## Cricetulus griseus Aga N(4)-(Beta-N-acetylglucosaminyl)-L-asparaginase

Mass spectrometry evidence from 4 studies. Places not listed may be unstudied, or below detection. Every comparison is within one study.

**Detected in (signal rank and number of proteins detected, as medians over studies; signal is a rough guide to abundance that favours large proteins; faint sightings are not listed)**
* CHO-K1GS cells — no. 2200 of 4700 (1 study)
* CHO-K1 cells — no. 2600 of 5000 (2 studies, 2100 to 3200)

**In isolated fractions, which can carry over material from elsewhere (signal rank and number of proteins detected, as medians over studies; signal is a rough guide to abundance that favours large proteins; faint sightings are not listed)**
* CHO-K1 cells, culture medium — no. 23 of 100 (1 study)
* CHO cells, culture medium — no. 240 of 1400 (1 study)

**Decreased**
* non-antibody-producing CHO-K1GS cells grown in shake-flask culture; stationary phase (168 h) vs exponential growth phase (96 h): 2.4x (n=4)

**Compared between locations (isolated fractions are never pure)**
* Cricetulus griseus CHO-K1 cells; small extracellular vesicles vs microvesicles, logarithmic phase: quantified only in EV log phase (n=2)
* Cricetulus griseus CHO-K1 cells; small extracellular vesicles vs microvesicles, late death phase: quantified only in EV late death (n=2)
* Cricetulus griseus CHO-K1 cells; small extracellular vesicles vs soluble host cell protein, logarithmic phase: 3x lower (n=2)